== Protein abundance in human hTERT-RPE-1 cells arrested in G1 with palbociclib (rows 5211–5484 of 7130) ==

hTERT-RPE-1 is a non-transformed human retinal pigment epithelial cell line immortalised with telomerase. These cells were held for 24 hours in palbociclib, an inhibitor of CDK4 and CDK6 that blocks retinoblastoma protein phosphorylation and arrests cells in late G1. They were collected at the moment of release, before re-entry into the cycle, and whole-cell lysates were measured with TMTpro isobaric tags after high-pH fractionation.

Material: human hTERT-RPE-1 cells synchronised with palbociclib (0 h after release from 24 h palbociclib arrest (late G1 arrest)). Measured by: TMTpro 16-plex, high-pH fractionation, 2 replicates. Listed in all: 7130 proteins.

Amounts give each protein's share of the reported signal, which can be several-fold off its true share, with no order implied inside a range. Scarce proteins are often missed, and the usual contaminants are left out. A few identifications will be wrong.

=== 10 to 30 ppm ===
Alpha-actinin-2 (ACTN2); Activin receptor type-1 (ACVR1); Arf-GAP with GTPase, ANK repeat and PH domain-containing protein 3 (AGAP3); Arf-GAP domain and FG repeat-containing protein 2 (AGFG2); Proline-rich AKT1 substrate 1 (AKT1S1); Delta-aminolevulinic acid dehydratase (ALAD); 5-aminolevulinate synthase, non-specific, mitochondrial (ALAS1); Dol-P-Man:Man(5)GlcNAc(2)-PP-Dol alpha-1,3-mannosyltransferase (ALG3); Dolichyl pyrophosphate Glc1Man9GlcNAc2 alpha-1,3-glucosyltransferase (ALG8); Alpha-ketoglutarate-dependent dioxygenase alkB homolog 4 (ALKBH4); Adenine nucleotide translocase lysine N-methyltransferase (ANTKMT); AP-1 complex subunit sigma-1A (AP1S1); ADP-ribosylation factor-like protein 8B (ARL8B); cAMP-regulated phosphoprotein 19 (ARPP19); Asparagine synthetase domain-containing protein 1 (ASNSD1); ATP synthase F(0) complex subunit j, mitochondrial (ATP5MJ); Probable phospholipid-transporting ATPase IIA (ATP9A); Beta-1,4-galactosyltransferase 4 (B4GALT4); Transcription regulator protein BACH1 (BACH1); Bcl2-associated agonist of cell death (BAD); Branched-chain alpha-ketoacid dehydrogenase kinase (BCKDK); Dehydrogenase/reductase SDR family member 6 (BDH2); Bromodomain-containing protein 7 (BRD7).
BRI3-binding protein (BRI3BP); Mitotic checkpoint serine/threonine-protein kinase BUB1 (BUB1); UPF0711 protein C18orf21 (C18orf21); UPF0488 protein C8orf33 (C8orf33); Caspase recruitment domain-containing protein 19 (CARD19); Carnosine N-methyltransferase (CARNMT1); Coiled-coil domain-containing protein 137 (CCDC137); Coiled-coil domain-containing protein 85C (CCDC85C); Programmed cell death 1 ligand 1 (CD274); Codanin-1 (CDAN1); Cell division cycle-associated protein 2 (CDCA2); Borealin (CDCA8); CUB domain-containing protein 1 (CDCP1); Cyclin-dependent kinase 11A (CDK11A); Cerebellar degeneration-related protein 2 (CDR2); Major centromere autoantigen B (CENPB); Centromere protein V (CENPV); Mitochondrial intermembrane space import and assembly protein 40 (CHCHD4); H(+)/Cl(-) exchange transporter 7 (CLCN7); Claspin (CLSPN); C-Maf-inducing protein (CMIP); CCR4-NOT transcription complex subunit 11 (CNOT11); Collagen alpha-1(VIII) chain (COL8A1).
Cytochrome c oxidase assembly protein COX20, mitochondrial (COX20); Cytoplasmic polyadenylation element-binding protein 4 (CPEB4); Ceramide-1-phosphate transfer protein (CPTP); Cleavage stimulation factor subunit 2 tau variant (CSTF2T); Carboxy-terminal domain RNA polymerase II polypeptide A small phosphatase 1 (CTDSP1); CTD small phosphatase-like protein 2 (CTDSPL2); Alpha-catulin (CTNNAL1); Procathepsin L (CTSL); Homeobox protein cut-like 1 (CUX1); Cytochrome P450 27C1 (CYP27C1); Death-associated protein 1 (DAP); DDB1- and CUL4-associated factor 11 (DCAF11); DENN domain-containing protein 2B (DENND2B); Deubiquitinase DESI2 (DESI2); Dickkopf-related protein 3 (DKK3); Dystrophia myotonica WD repeat-containing protein (DMWD); Diphthine methyltransferase (DPH7); Dipeptidyl peptidase 8 (DPP8); Dual specificity protein phosphatase 23 (DUSP23); Dymeclin (DYM); EGF-containing fibulin-like extracellular matrix protein 1 (EFEMP1); Etoposide-induced protein 2.4 homolog (EI24); EARP and GARP complex-interacting protein 1 (EIPR1).
ETS-related transcription factor Elf-1 (ELF1); (Bos taurus) similar to Complement C4-A precursor (ENSEMBL:ENSBTAP00000007350); (Bos taurus) similar to Pregnancy zone protein, partial (ENSEMBL:ENSBTAP00000037665); Ergosterol biosynthetic protein 28 homolog (ERG28); Exonuclease 3'-5' domain-containing protein 2 (EXD2); Protein phosphatase EYA3 (EYA3); FAS-associated death domain protein (FADD); Fanconi anemia group D2 protein (FANCD2); F-box/SPRY domain-containing protein 1 (FBXO45); F-box only protein 9 (FBXO9); rRNA-processing protein FCF1 homolog (FCF1); Friend leukemia integration 1 transcription factor (FLI1); Forkhead box protein K2 (FOXK2); Forkhead box protein P4 (FOXP4); 40S small subunit processome assembly factor 1 (FSAF1); Frizzled-2 (FZD2); GA-binding protein subunit beta-1 (GABPB1); N-acetylgalactosamine kinase (GALK2); Galactose mutarotase (GALM); GAS2-like protein 1 (GAS2L1); GH3 domain-containing protein (GHDC); Alpha-galactosidase A (GLA); Glutaredoxin-related protein 5, mitochondrial (GLRX5).
Geminin (GMNN); General transcription factor IIH subunit 3 (GTF2H3); General transcription factor 3C polypeptide 6 (GTF3C6); Glucoside xylosyltransferase 1 (GXYLT1); E3 ubiquitin-protein ligase HECW2 (HECW2); Hypoxia-inducible factor 1-alpha inhibitor (HIF1AN); Huntingtin-interacting protein 1 (HIP1); Holliday junction recognition protein (HJURP); Abasic site processing protein HMCES (HMCES); Interferon-related developmental regulator 2 (IFRD2); Intraflagellar transport protein 122 homolog (IFT122); Intraflagellar transport protein 22 homolog (IFT22); Intraflagellar transport protein 81 homolog (IFT81); Inositol polyphosphate 5-phosphatase K (INPP5K); Inositol hexakisphosphate kinase 1 (IP6K1); Importin-13 (IPO13); Insulin receptor substrate 2 (IRS2); Integral membrane protein 2B (ITM2B); Junctional adhesion molecule C (JAM3); Transcription factor Jun (JUN); Kelch repeat and BTB domain-containing protein 2 (KBTBD2); BTB/POZ domain-containing protein KCTD4 (KCTD4); UPF0606 protein KIAA1549L (KIAA1549L).
Kinesin-like protein KIF20A (KIF20A); Lipid droplet-associated hydrolase (LDAH); Protein LLP homolog (LLPH); Volume-regulated anion channel subunit LRRC8D (LRRC8D); Leucine zipper transcription factor-like protein 1 (LZTFL1); Mannosyl-oligosaccharide 1,2-alpha-mannosidase IA (MAN1A1); Mitogen-activated protein kinase 4 (MAPK4); Mitogen-activated protein kinase 7 (MAPK7); MAU2 chromatid cohesion factor homolog (MAU2); Mediator of RNA polymerase II transcription subunit 25 (MED25); MAX gene-associated protein (MGA); Glutathione S-transferase 3, mitochondrial (MGST3); MICAL-like protein 2 (MICALL2); Protein MIS12 homolog (MIS12); Cobalamin trafficking protein CblD (MMADHC); Multiple myeloma tumor-associated protein 2 (MMTAG2); Large ribosomal subunit protein uL23m (MRPL23); Large ribosomal subunit protein bL35m (MRPL35); Large ribosomal subunit protein mL51 (MRPL51); Small ribosomal subunit protein mS40 (MRPS18B); Small ribosomal subunit protein uS3m (MRPS24); Myocardin-related transcription factor A (MRTFA); Methylsterol monooxygenase 1 (MSMO1).
Metallothionein-1X (MT1X); Myotubularin (MTM1); Phosphatidylinositol-3,5-bisphosphate 3-phosphatase MTMR3 (MTMR3); Myeloid-associated differentiation marker (MYADM); Mitotic-spindle organizing protein 1 (MZT1); N-alpha-acetyltransferase 40 (NAA40); Glutamine-dependent NAD(+) synthetase (NADSYN1); N-acylneuraminate-9-phosphatase (NANP); NADPH-dependent diflavin oxidoreductase 1 (NDOR1); NADH dehydrogenase [ubiquinone] 1 alpha subcomplex assembly factor 3 (NDUFAF3); NFATC2-interacting protein (NFATC2IP); Nuclear factor 1 B-type (NFIB); Nuclear factor 1 X-type (NFIX); Non-homologous end-joining factor 1 (NHEJ1); Nucleoside diphosphate kinase 3 (NME3); Nicotinamide/nicotinic acid mononucleotide adenylyltransferase 1 (NMNAT1); Nephrocystin-3 (NPHP3); Acyl-coenzyme A diphosphatase NUDT19 (NUDT19); ORC ubiquitin ligase 1 (OBI1); ORM1-like protein 2 (ORMDL2); tRNA N6-adenosine threonylcarbamoyltransferase, mitochondrial (OSGEPL1); Phenazine biosynthesis-like domain-containing protein (PBLD); mRNA (2'-O-methyladenosine-N(6)-)-methyltransferase (PCIF1).
Phosducin-like protein (PDCL); PDZ domain-containing protein 11 (PDZD11); PHD finger protein 10 (PHF10); Phosphorylase b kinase gamma catalytic chain, liver/testis isoform (PHKG2); Phosphatidylinositol 4-kinase type 2-beta (PI4K2B); E3 SUMO-protein ligase PIAS1 (PIAS1); GPI ethanolamine phosphate transferase 3, catalytic subunit (PIGO); PIN2/TERF1-interacting telomerase inhibitor 1 (PINX1); Phospholipase D1 (PLD1); Pleckstrin homology domain-containing family A member 1 (PLEKHA1); Pleckstrin homology domain-containing family G member 5 (PLEKHG5); Polyamine-modulated factor 1 (PMF1); Pyridoxine-5'-phosphate oxidase (PNPO); DNA polymerase epsilon catalytic subunit A (POLE); DNA polymerase iota (POLI); Proteasome maturation protein (POMP); Serine/threonine-protein phosphatase 2B catalytic subunit gamma isoform (PPP3CC); 5'-AMP-activated protein kinase subunit gamma-2 (PRKAG2); cAMP-dependent protein kinase type I-beta regulatory subunit (PRKAR1B); Protein arginine N-methyltransferase 7 (PRMT7); Paired mesoderm homeobox protein 1 (PRRX1); Prostaglandin reductase 2 (PTGR2); Ras-related protein Rab-24 (RAB24).
Ras-specific guanine nucleotide-releasing factor RalGPS2 (RALGPS2); RNA guanine-N7 methyltransferase activating subunit (RAMAC); RNA-binding protein 3 (RBM3); Man(5)GlcNAc(2)-PP-dolichol translocation protein RFT1 (RFT1); Inactive rhomboid protein 1 (RHBDF1); Guanine nucleotide exchange factor subunit RIC1 (RIC1); Regulator of MON1-CCZ1 complex (RMC1); E3 ubiquitin-protein ligase RNF113A (RNF113A); E3 ubiquitin-protein ligase RNF146 (RNF146); Ribosomal protein eL42-like (RPL36AL); Lysine-specific demethylase RSBN1L (RSBN1L); Arginine/serine-rich coiled-coil protein 2 (RSRC2); Secretory carrier-associated membrane protein 2 (SCAMP2); Sodium channel and clathrin linker 1 (SCLT1); Succinate dehydrogenase assembly factor 2, mitochondrial (SDHAF2); Sentrin-specific protease 6 (SENP6); Serine incorporator 3 (SERINC3); SH3 and multiple ankyrin repeat domains protein 2 (SHANK2); Sharpin (SHARPIN); Spindle and kinetochore-associated protein 3 (SKA3); Reduced folate transporter (SLC19A1); Mitochondrial ornithine transporter 1 (SLC25A15); GDP-fucose transporter 1 (SLC35C1).
Sodium-coupled neutral amino acid symporter 1 (SLC38A1); Sodium- and chloride-dependent taurine transporter (SLC6A6); Nonsense-mediated mRNA decay factor SMG9 (SMG9); Protein-lysine N-trimethyltransferase SMYD5 (SMYD5); Synaptosomal-associated protein 47 (SNAP47); Serine palmitoyltransferase 3 (SPTLC3); Serglycin (SRGN); Protein SSXT (SS18); Protein phosphatase Slingshot homolog 2 (SSH2); Stanniocalcin-2 (STC2); STEAP1 protein (STEAP1); Syntaxin-10 (STX10); Syntaxin-3 (STX3); Synaptogyrin-2 (SYNGR2); Transcriptional adapter 3 (TADA3); Transcription initiation factor TFIID subunit 12 (TAF12); TBC1 domain family member 25 (TBC1D25); F-box-like/WD repeat-containing protein TBL1X (TBL1X); TATA-box-binding protein (TBP); Transcription factor E2-alpha (TCF3); Tyrosyl-DNA phosphodiesterase 2 (TDP2); Alpha-globin transcription factor CP2 (TFCP2); Probable tRNA(His) guanylyltransferase (THG1L).
Transducin-like enhancer protein 4 (TLE4); Transmembrane emp24 domain-containing protein 4 (TMED4); Protein TMED8 (TMED8); Novel acetylcholine receptor chaperone (TMEM35A); Tumor necrosis factor receptor superfamily member 10B (TNFRSF10B); Activated CDC42 kinase 1 (TNK2); EKC/KEOPS complex subunit TP53RK (TP53RK); Tumor protein D53 (TPD52L1); EKC/KEOPS complex subunit TPRKB (TPRKB); E3 ubiquitin-protein ligase TRAF7 (TRAF7); E3 ubiquitin-protein ligase TRIM11 (TRIM11); tRNA (adenine(58)-N(1))-methyltransferase, mitochondrial (TRMT61B); TSC22 domain family protein 2 (TSC22D2); Tetraspanin-3 (TSPAN3); U5 small nuclear ribonucleoprotein TSSC4 (TSSC4); Tubulin--tyrosine ligase (TTL); Thymidylate synthase (TYMS); Ubiquitin-associated domain-containing protein 2 (UBAC2); Ubiquitin-conjugating enzyme E2 T (UBE2T); UL16-binding protein 2 (ULBP2); Regulator of nonsense transcripts 3A (UPF3A); Ubiquinol-cytochrome c reductase complex assembly factor 6 (UQCC6); Ubiquitin carboxyl-terminal hydrolase 40 (USP40).
Vesicle-associated membrane protein 3 (VAMP3); Vacuolar ATPase assembly protein VMA12 (VMA12); WD repeat-containing protein 19 (WDR19); WD repeat-containing protein 54 (WDR54); GATOR2 complex protein WDR59 (WDR59); WD repeat-containing protein 89 (WDR89); Protein WWC3 (WWC3); Solute carrier family 53 member 1 (XPR1); YEATS domain-containing protein 4 (YEATS4); YTH domain-containing protein 1 (YTHDC1); Probable ribonuclease ZC3H12C (ZC3H12C); AN1-type zinc finger protein 1 (ZFAND1); Zinc finger FYVE domain-containing protein 21 (ZFYVE21); Zinc fingers and homeoboxes protein 3 (ZHX3); Zinc finger protein with KRAB and SCAN domains 1 (ZKSCAN1); Zinc finger protein 280D (ZNF280D); Zinc finger protein 318 (ZNF318); Zinc finger protein 428 (ZNF428); Zinc finger protein 562 (ZNF562); Zinc finger protein 582 (ZNF582); Zinc finger protein 830 (ZNF830).